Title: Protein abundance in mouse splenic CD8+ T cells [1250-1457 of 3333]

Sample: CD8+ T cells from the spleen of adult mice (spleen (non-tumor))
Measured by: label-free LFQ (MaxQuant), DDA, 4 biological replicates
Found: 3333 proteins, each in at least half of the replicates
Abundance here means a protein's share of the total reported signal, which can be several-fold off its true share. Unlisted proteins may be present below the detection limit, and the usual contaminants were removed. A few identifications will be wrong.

1250. Ppp4c – Serine/threonine-protein phosphatase 4 catalytic subunit [P97470]: 70 ppm
1251. Acap1 – Arf-GAP with coiled-coil, ANK repeat and PH domain-containing protein 1 [Q8K2H4]: 70 ppm
1252. Stag2 – Cohesin subunit SA-2 [O35638]: 70 ppm
1253. Grhpr – Glyoxylate reductase/hydroxypyruvate reductase [Q91Z53]: 70 ppm
1254. Smc2 – Structural maintenance of chromosomes protein 2 [Q8CG48]: 70 ppm
1255. Gpsm3 – G-protein-signaling modulator 3 [Q3U1Z5]: 70 ppm
1256. Nrbp1 – Nuclear receptor-binding protein [Q99J45]: 70 ppm
1257. Gcn1 – Stalled ribosome sensor GCN1 [E9PVA8]: 69 ppm
1258. Nup54 – Nuclear pore complex protein Nup54 [Q8BTS4]: 69 ppm
1259. Ppme1 – Protein phosphatase methylesterase 1 [Q8BVQ5]: 69 ppm
1260. Rpl31 – Large ribosomal subunit protein eL31 [P62900]: 69 ppm
1261. Supt4h1b/Supt4h1a – Transcription elongation factor SPT4-B [Q9Z199]: 69 ppm
1262. Tbc1d15 – TBC1 domain family member 15 [Q9CXF4]: 69 ppm
1263. Thoc1 – THO complex subunit 1 [Q8R3N6]: 69 ppm
1264. Brcc3 – Lys-63-specific deubiquitinase BRCC36 [P46737]: 69 ppm
1265. Ndufa9 – NADH dehydrogenase [ubiquinone] 1 alpha subcomplex subunit 9, mitochondrial [Q9DC69]: 68 ppm
1266. Psmb6 – Proteasome subunit beta type-6 [Q60692]: 68 ppm
1267. Ctsb – Cathepsin B [P10605]: 68 ppm
1268. Gsdmd – Gasdermin-D [Q9D8T2]: 68 ppm
1269. Gatad2b – Transcriptional repressor p66-beta [Q8VHR5]: 68 ppm
1270. Nrdc – Nardilysin [Q8BHG1]: 68 ppm
1271. Arfip1 – Arfaptin-1 [G5E8V9]: 68 ppm
1272. Cc2d1b – Coiled-coil and C2 domain-containing protein 1B [Q8BRN9]: 67 ppm
1273. Pmpcb – Mitochondrial-processing peptidase subunit beta [Q9CXT8]: 67 ppm
1274. Rpl23 – Large ribosomal subunit protein uL14 [P62830]: 67 ppm
1275. Pdap1 – 28 kDa heat- and acid-stable phosphoprotein [Q3UHX2]: 67 ppm
1276. Sgta – Small glutamine-rich tetratricopeptide repeat-containing protein alpha [Q8BJU0]: 67 ppm
1277. Gstt2 – Glutathione S-transferase theta-2 [Q61133]: 67 ppm
1278. Mvp – Major vault protein [Q9EQK5]: 66 ppm
1279. Atp5mk – ATP synthase F(0) complex subunit k, mitochondrial [Q78IK2]: 66 ppm
1280. Zc3h18 – Zinc finger CCCH domain-containing protein 18 [Q0P678]: 66 ppm
1281. Metap1 – Methionine aminopeptidase 1 [Q8BP48]: 66 ppm
1282. Ap1g2 – AP-1 complex subunit gamma-like 2 [O88512]: 66 ppm
1283. Wdr75 – WD repeat-containing protein 75 [Q3U821]: 66 ppm
1284. Igtp – Immunity-related GTPase family M protein 3 [Q9DCE9]: 66 ppm
1285. Cyth1 – Cytohesin-1 [Q9QX11]: 66 ppm
1286. Tfg – TFG protein [Q9Z1A1]: 66 ppm
1287. Dstn – Destrin [Q9R0P5]: 65 ppm
1288. Cox7a2 – Cytochrome c oxidase subunit 7A2, mitochondrial [P48771]: 65 ppm
1289. Vta1 – Vacuolar protein sorting-associated protein VTA1 homolog [Q9CR26]: 65 ppm
1290. Ccdc88b – Coiled-coil domain-containing protein 88B [Q4QRL3]: 65 ppm
1291. Nudcd1 – NudC domain-containing protein 1 [Q6PIP5]: 65 ppm
1292. Srpk1 – SRSF protein kinase 1 [O70551]: 65 ppm
1293. Pdcl3 – Phosducin-like protein 3 [Q8BVF2]: 65 ppm
1294. Eif2s2 – Eukaryotic translation initiation factor 2 subunit 2 [Q99L45]: 65 ppm
1295. Rbm10 – RNA-binding protein 10 [Q99KG3]: 65 ppm
1296. Fig4 – Polyphosphoinositide phosphatase [Q91WF7]: 65 ppm
1297. Rpl38 – Large ribosomal subunit protein eL38 [Q9JJI8]: 65 ppm
1298. Nop10 – H/ACA ribonucleoprotein complex subunit 3 [Q9CQS2]: 65 ppm
1299. Akr7a2 – Aflatoxin B1 aldehyde reductase member 2 [Q8CG76]: 64 ppm
1300. Naa10 – N-alpha-acetyltransferase 10 [Q9QY36]: 64 ppm
1301. Tmed7 – Transmembrane emp24 domain-containing protein 7 [E9Q7G1]: 64 ppm
1302. Sf3a2 – Splicing factor 3A subunit 2 [Q62203]: 64 ppm
1303. Rnaset2b/Rnaset2a – Ribonuclease T2-B [C0HKG6]: 64 ppm
1304. Ppp1r18 – Phostensin [Q8BQ30]: 64 ppm
1305. Serpinb9 – Leukocyte elastase inhibitor [O08797]: 64 ppm
1306. Cd6 – T-cell differentiation antigen CD6 [Q61003]: 64 ppm
1307. Ppp6r3 – Serine/threonine-protein phosphatase 6 regulatory subunit 3 [Q922D4]: 64 ppm
1308. Nudt16l1 – Tudor-interacting repair regulator protein [Q8VHN8]: 64 ppm
1309. Huwe1 – E3 ubiquitin-protein ligase HUWE1 [Q7TMY8]: 64 ppm
1310. Nup107 – Nuclear pore complex protein Nup107 [Q8BH74]: 64 ppm
1311. Asl – Argininosuccinate lyase [Q91YI0]: 64 ppm
1312. Tnfaip8l2 – Tumor necrosis factor alpha-induced protein 8-like protein 2 [Q9D8Y7]: 63 ppm
1313. Pepd – Xaa-Pro dipeptidase [Q11136]: 63 ppm
1314. Psmd9 – 26S proteasome non-ATPase regulatory subunit 9 [Q9CR00]: 63 ppm
1315. Sh3bgrl – Adapter Sh3bgrl [Q9JJU8]: 63 ppm
1316. Bcat2 – Branched-chain-amino-acid aminotransferase, mitochondrial [O35855]: 63 ppm
1317. Rrm1 – Ribonucleoside-diphosphate reductase large subunit [P07742]: 63 ppm
1318. Vdac3 – Non-selective voltage-gated ion channel VDAC3 [Q60931]: 63 ppm
1319. Rab5c – Ras-related protein Rab-5C [P35278]: 63 ppm
1320. Cmah – Cytidine monophosphate-N-acetylneuraminic acid hydroxylase [Q61419]: 63 ppm
1321. Ppie – Peptidyl-prolyl cis-trans isomerase E [Q9QZH3]: 62 ppm
1322. S100a10 – Protein S100-A10 [P08207]: 62 ppm
1323. Nudt5 – ADP-sugar pyrophosphatase [Q9JKX6]: 62 ppm
1324. Arih1 – E3 ubiquitin-protein ligase ARIH1 [Q9Z1K5]: 62 ppm
1325. Naa50 – N-alpha-acetyltransferase 50 [Q6PGB6]: 62 ppm
1326. Exosc2 – Exosome complex component RRP4 [Q8VBV3]: 62 ppm
1327. Lgals3bp – Galectin-3-binding protein [Q07797]: 62 ppm
1328. Atp5pb – ATP synthase peripheral stalk subunit b, mitochondrial [Q9CQQ7]: 62 ppm
1329. Nfatc2 – Nuclear factor of activated T-cells, cytoplasmic 2 [Q60591]: 61 ppm
1330. Ap1g1 – AP-1 complex subunit gamma-1 [P22892]: 61 ppm
1331. Aatf – Protein AATF [Q9JKX4]: 61 ppm
1332. Raly – RNA-binding protein Raly [Q64012]: 61 ppm
1333. Atrx – Transcriptional regulator ATRX [Q61687]: 61 ppm
1334. Ppp2r5a – Serine/threonine-protein phosphatase 2A 56 kDa regulatory subunit alpha isoform [Q6PD03]: 61 ppm
1335. Tra2a – Transformer-2 protein homolog alpha [Q6PFR5]: 61 ppm
1336. Khdrbs1 – KH domain-containing, RNA-binding, signal transduction-associated protein 1 [Q60749]: 61 ppm
1337. Babam1 – BRISC and BRCA1-A complex member 1 [Q3UI43]: 61 ppm
1338. Prpf38a – Pre-mRNA-splicing factor 38A [Q4FK66]: 60 ppm
1339. G3bp2 – Ras GTPase-activating protein-binding protein 2 [P97379]: 60 ppm
1340. Ubqln2 – Ubiquilin-2 [Q9QZM0]: 60 ppm
1341. Pold1 – DNA polymerase delta catalytic subunit [P52431]: 60 ppm
1342. Ppil1 – Peptidyl-prolyl cis-trans isomerase-like 1 [Q9D0W5]: 60 ppm
1343. Glul – Glutamine synthetase [P15105]: 60 ppm
1344. Exosc8 – Exosome complex component RRP43 [Q9D753]: 60 ppm
1345. Htatsf1 – 17S U2 SnRNP complex component HTATSF1 [Q8BGC0]: 60 ppm
1346. Prp4k – Serine/threonine-protein kinase PRP4 homolog [Q61136]: 60 ppm
1347. Exosc6 – Exosome complex component MTR3 [Q8BTW3]: 59 ppm
1348. Vrk3 – Serine/threonine-protein kinase VRK3 [Q8K3G5]: 59 ppm
1349. Stat6 – Signal transducer and transcription activator 6 [P52633]: 59 ppm
1350. Gfpt1 – Glutamine--fructose-6-phosphate aminotransferase [isomerizing] 1 [P47856]: 59 ppm
1351. Mcmbp – Mini-chromosome maintenance complex-binding protein [Q8R3C0]: 59 ppm
1352. Cdk11b – Cyclin-dependent kinase 11B [P24788]: 59 ppm
1353. Mfap1b/Mfap1a – Microfibrillar-associated protein 1B [C0HKD9]: 59 ppm
1354. Rad50 – DNA repair protein RAD50 [P70388]: 59 ppm
1355. Glg1 – Golgi apparatus protein 1 [Q61543]: 59 ppm
1356. Cryl1 – Lambda-crystallin homolog [Q99KP3]: 59 ppm
1357. Rps15 – Small ribosomal subunit protein uS19 [P62843]: 59 ppm
1358. Ddx42 – ATP-dependent RNA helicase DDX42 [Q810A7]: 58 ppm
1359. Ctdp1 – RNA polymerase II subunit A C-terminal domain phosphatase [Q7TSG2]: 58 ppm
1360. Lrrc47 – Leucine-rich repeat-containing protein 47 [Q505F5]: 58 ppm
1361. Exosc9 – Exosome complex component RRP45 [Q9JHI7]: 58 ppm
1362. Ppm1h – Protein phosphatase 1H [Q3UYC0]: 58 ppm
1363. Xpo7 – Exportin-7 [Q9EPK7]: 58 ppm
1364. Dnajb11 – DnaJ homolog subfamily B member 11 [Q99KV1]: 58 ppm
1365. Ilkap – Integrin-linked kinase-associated serine/threonine phosphatase 2C [Q8R0F6]: 58 ppm
1366. Pea15 – Astrocytic phosphoprotein PEA-15 [Q62048]: 58 ppm
1367. Ogfr – Opioid growth factor receptor [Q99PG2]: 58 ppm
1368. Ctsw – Cathepsin W [P56203]: 58 ppm
1369. Cfdp1 – Craniofacial development protein 1 [O88271]: 58 ppm
1370. Sympk – Symplekin [Q80X82]: 58 ppm
1371. Ndufab1 – Acyl carrier protein, mitochondrial [Q9CR21]: 58 ppm
1372. Stat4 – Signal transducer and activator of transcription 4 [P42228]: 57 ppm
1373. Wdr89 – WD repeat-containing protein 89 [Q9D0R9]: 57 ppm
1374. Gzma – Granzyme A [P11032]: 57 ppm
1375. Hsdl2 – Hydroxysteroid dehydrogenase-like protein 2 [Q2TPA8]: 57 ppm
1376. Picalm – Phosphatidylinositol-binding clathrin assembly protein [Q7M6Y3]: 57 ppm
1377. Cmtr1 – Cap-specific mRNA (nucleoside-2'-O-)-methyltransferase 1 [Q9DBC3]: 57 ppm
1378. Zcchc8 – Zinc finger CCHC domain-containing protein 8 [Q9CYA6]: 57 ppm
1379. Nup50 – Nuclear pore complex protein Nup50 [Q9JIH2]: 57 ppm
1380. Plrg1 – Pleiotropic regulator 1 [Q922V4]: 57 ppm
1381. H2bu2/H2bc26/H2bc21 – H2B.U histone 2 [Q9D2U9]: 57 ppm
1382. Ppt1 – Palmitoyl-protein thioesterase 1 [O88531]: 57 ppm
1383. Ciapin1 – Anamorsin [Q8WTY4]: 57 ppm
1384. Nrf1 – Nuclear respiratory factor 1 [Q9WU00]: 57 ppm
1385. Ociad1 – OCIA domain-containing protein 1 [Q9CRD0]: 57 ppm
1386. Cops7b – COP9 signalosome complex subunit 7b [Q8BV13]: 56 ppm
1387. Foxp1 – Forkhead box protein P1 [P58462]: 56 ppm
1388. Exosc3 – Exosome complex component RRP40 [Q7TQK4]: 56 ppm
1389. Cops8 – COP9 signalosome complex subunit 8 [Q8VBV7]: 56 ppm
1390. Aqr – RNA helicase aquarius [Q8CFQ3]: 56 ppm
1391. Seh1l – Nucleoporin SEH1 [Q8R2U0]: 56 ppm
1392. Ppil4 – Peptidyl-prolyl cis-trans isomerase-like 4 [Q9CXG3]: 56 ppm
1393. Eps15l1 – Epidermal growth factor receptor substrate 15-like 1 [Q60902]: 56 ppm
1394. Polr2h – DNA-directed RNA polymerases I, II, and III subunit RPABC3 [Q923G2]: 56 ppm
1395. Gnpda1 – Glucosamine-6-phosphate deaminase 1 [O88958]: 55 ppm
1396. Tradd – Tumor necrosis factor receptor type 1-associated DEATH domain protein [Q3U0V2]: 55 ppm
1397. Dglucy – D-glutamate cyclase, mitochondrial [Q8BH86]: 55 ppm
1398. Erp29 – Endoplasmic reticulum resident protein 29 [P57759]: 55 ppm
1399. Rasa3 – Ras GTPase-activating protein 3 [Q60790]: 55 ppm
1400. Pcif1 – mRNA (2'-O-methyladenosine-N(6)-)-methyltransferase [P59114]: 55 ppm
1401. Ndufs6 – NADH dehydrogenase [ubiquinone] iron-sulfur protein 6, mitochondrial [P52503]: 55 ppm
1402. Ndufa12 – NADH dehydrogenase [ubiquinone] 1 alpha subcomplex subunit 12 [Q7TMF3]: 55 ppm
1403. Vwa5a – von Willebrand factor A domain-containing protein 5A [Q99KC8]: 55 ppm
1404. Igf2r – Cation-independent mannose-6-phosphate receptor [Q07113]: 55 ppm
1405. Ugp2 – UTP--glucose-1-phosphate uridylyltransferase [Q91ZJ5]: 55 ppm
1406. Gmds – GDP-mannose 4,6 dehydratase [Q8K0C9]: 55 ppm
1407. Polr2a – DNA-directed RNA polymerase II subunit RPB1 [P08775]: 54 ppm
1408. Atp5mg – ATP synthase F(0) complex subunit g, mitochondrial [Q9CPQ8]: 54 ppm
1409. Atxn2l – Ataxin-2-like protein [Q7TQH0]: 54 ppm
1410. Ppih – Peptidyl-prolyl cis-trans isomerase H [Q9D868]: 54 ppm
1411. Tdrp – Testis development-related protein [Q8C5P7]: 54 ppm
1412. Cd3g – T-cell surface glycoprotein CD3 gamma chain [P11942]: 54 ppm
1413. Nup88 – Nuclear pore complex protein Nup88 [Q8CEC0]: 54 ppm
1414. Inpp5b – Type II inositol 1,4,5-trisphosphate 5-phosphatase [Q8K337]: 54 ppm
1415. Gcc2 – GRIP and coiled-coil domain-containing protein 2 [Q8CHG3]: 54 ppm, found in 2 of 4
1416. Atp5mf – ATP synthase F(0) complex subunit f, mitochondrial [P56135]: 54 ppm
1417. Pwp1 – Periodic tryptophan protein 1 homolog [Q99LL5]: 54 ppm
1418. Rcn2 – Reticulocalbin-2 [Q8BP92]: 53 ppm
1419. Fkbp2 – Peptidyl-prolyl cis-trans isomerase FKBP2 [P45878]: 53 ppm
1420. Rpl14 – Large ribosomal subunit protein eL14 [Q9CR57]: 53 ppm
1421. Mapk14 – Mitogen-activated protein kinase 14 [P47811]: 53 ppm
1422. Nt5dc1 – 5'-nucleotidase domain-containing protein 1 [Q8C5P5]: 53 ppm
1423. Osgep – tRNA N6-adenosine threonylcarbamoyltransferase [Q8BWU5]: 53 ppm
1424. Timm44 – Mitochondrial import inner membrane translocase subunit TIM44 [O35857]: 53 ppm
1425. Psph – Phosphoserine phosphatase [Q99LS3]: 53 ppm
1426. Nle1 – Notchless protein homolog 1 [Q8VEJ4]: 53 ppm
1427. S100a6 – Protein S100-A6 [P14069]: 53 ppm
1428. Parp9 – Protein mono-ADP-ribosyltransferase PARP9 [Q8CAS9]: 53 ppm
1429. Thoc3 – THO complex subunit 3 [Q8VE80]: 53 ppm
1430. Nek7 – Serine/threonine-protein kinase Nek7 [Q9ES74]: 53 ppm
1431. Tsfm – Elongation factor Ts, mitochondrial [Q9CZR8]: 53 ppm
1432. Tiprl – TIP41-like protein [Q8BH58]: 52 ppm
1433. Adprs – ADP-ribosylhydrolase ARH3 [Q8CG72]: 52 ppm
1434. Stat5a – Signal transducer and activator of transcription 5A [P42230]: 52 ppm
1435. Pef1 – Peflin [Q8BFY6]: 52 ppm
1436. Pycr3 – Pyrroline-5-carboxylate reductase 3 [Q9DCC4]: 52 ppm
1437. Dynlrb1 – Dynein light chain roadblock-type 1 [P62627]: 52 ppm
1438. Cul5 – Cullin-5 [Q9D5V5]: 52 ppm
1439. Pstpip1 – Proline-serine-threonine phosphatase-interacting protein 1 [P97814]: 52 ppm
1440. Cstf3 – Cleavage stimulation factor subunit 3 [Q99LI7]: 52 ppm
1441. Bag6 – Large proline-rich protein BAG6 [Q9Z1R2]: 52 ppm
1442. Fdps – Farnesyl pyrophosphate synthase [Q920E5]: 52 ppm
1443. Flot1 – Flotillin-1 [O08917]: 52 ppm, found in 2 of 4
1444. Ethe1 – Persulfide dioxygenase ETHE1, mitochondrial [Q9DCM0]: 52 ppm
1445. Ppp1r9b – Neurabin-2 [Q6R891]: 52 ppm
1446. Bacc1 – BPTF-associated chromatin complex component 1 [Q9DCT6]: 52 ppm
1447. Mtch2 – Mitochondrial carrier homolog 2 [Q791V5]: 52 ppm
1448. Nif3l1 – NIF3-like protein 1 [Q9EQ80]: 52 ppm
1449. Ldhb – L-lactate dehydrogenase B chain [P16125]: 51 ppm
1450. Vac14 – Protein VAC14 homolog [Q80WQ2]: 51 ppm
1451. Ptgr3 – Prostaglandin reductase-3 [Q8BGC4]: 51 ppm
1452. Cdc40 – Pre-mRNA-processing factor 17 [Q9DC48]: 51 ppm
1453. Pmpca – Mitochondrial-processing peptidase subunit alpha [Q9DC61]: 51 ppm
1454. Glb1 – Beta-galactosidase [P23780]: 51 ppm
1455. Adrm1 – Proteasomal ubiquitin receptor ADRM1 [Q9JKV1]: 51 ppm
1456. Cdkn1b – Cyclin-dependent kinase inhibitor 1B [P46414]: 51 ppm
1457. Lims1 – LIM and senescent cell antigen-like-containing domain protein 1 [Q99JW4]: 51 ppm